**P01654, Ig kappa chain V-III region PC 2880/PC 1229 in Mus musculus**

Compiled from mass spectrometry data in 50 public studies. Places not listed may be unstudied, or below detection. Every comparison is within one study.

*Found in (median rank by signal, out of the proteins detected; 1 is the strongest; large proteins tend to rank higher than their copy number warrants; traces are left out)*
• ascites: no. 120 of 1500 (2 studies, 21 to 220)
• blood serum: no. 120 of 600 (4 studies, 100 to 280)
• afferent mesenteric lymph: no. 88 of 330 (1 study)
• efferent mesenteric lymph: no. 110 of 350 (1 study)
• blood plasma: no. 150 of 490 (13 studies, middle half 130 to 200)
• cerebrospinal fluid: no. 600 of 2200 (1 study)
• thoracic aorta: no. 1700 of 7900 (1 study)
• cecal contents (microbial community with Mus musculus): no. 810 of 1800 (1 study)
• bronchoalveolar lavage fluid: no. 1000 of 1900 (2 studies, 480 to 1500)
• brown adipose tissue: no. 2200 of 6000 (2 studies, 2000 to 2400)
• bloodstream-form parasites (Trypanosoma brucei brucei with Mus musculus): no. 2100 of 5300 (1 study)
• back skin: no. 1800 of 3600 (1 study)
• colon: no. 2700 of 8200 (2 studies, 1500 to 3900)
• glomerulus: no. 2400 of 5400 (2 studies, 1500 to 3200)
• small intestine: no. 2700 of 6900 (1 study)
• subcutaneous white adipose tissue: no. 2900 of 6900 (2 studies, 1500 to 4300)
• B cells: no. 2700 of 6000 (1 study)
• kidney: no. 3300 of 7400 (3 studies, 920 to 3800)
• lineage-negative bone marrow cells: no. 2600 of 4000 (1 study)
• lung: no. 3800 of 7900 (3 studies, 3600 to 4300)
• epididymal white adipose tissue: no. 3000 of 4700 (2 studies, 1400 to 4500)
• spleen B cells: no. 3400 of 5900 (2 studies, 3100 to 3600)
• testis: no. 4500 of 8600 (1 study)
• kidney glomerulus: no. 5200 of 8800 (1 study)

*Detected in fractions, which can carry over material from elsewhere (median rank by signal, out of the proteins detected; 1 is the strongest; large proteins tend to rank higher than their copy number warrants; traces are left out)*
• blood plasma, extracellular vesicles: no. 180 of 1200 (2 studies, 140 to 220)

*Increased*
• blood plasma of mice; Stab2 knockout vs wild type: 2.8× (n=5)
• TCA/acetone-precipitated serum of adult male DBA/2 mice; malaria-associated ARDS at 9 days post-infection vs uninfected control: 6.4× (n=4)
• isolated glomeruli of mice; anti-THSD7A IgG vs control IgG, in wild-type mice: 1.6× (n=7)
• liver of adult male mice; fast food-mimicking diet vs low-fat diet, both at 22 °C for 24 weeks: 2.2× (n=6)
• pancreas of mice; cerulein-induced acute pancreatitis vs sham: 4× (n=6)
• superior mesenteric artery of 14-week-old mice; smooth muscle-specific LRP1 knockout vs wild type: quantified only in LRP1 knockout (n=4)

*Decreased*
• primary B cells from mouse lymph nodes; activated vs naive: 3.7× (n=3)
• B cells purified from lymph nodes of adult C57BL/6 mice; anti-IgM + anti-CD40 + IL-4 (40 h) vs naive: 1.8× (n=3)

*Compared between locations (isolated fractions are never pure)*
• Mus musculus; Lgr5-high cells vs Lgr5-low cells: 1.8× lower (n=12)